**GALNT1 Polypeptide N-acetylgalactosaminyltransferase in Chlorocebus sabaeus**

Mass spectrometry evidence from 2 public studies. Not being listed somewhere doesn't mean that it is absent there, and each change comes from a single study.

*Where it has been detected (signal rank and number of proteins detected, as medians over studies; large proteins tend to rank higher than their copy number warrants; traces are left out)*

  COS-7 cells | no. 2800 of 7900 (1 study)
  Vero E6 cells (Chlorocebus sabaeus with Severe acute respiratory syndrome coronavirus 2) | no. 3000 of 6100 (1 study)
  Vero E6 cells | no. 3300 of 6100 (1 study)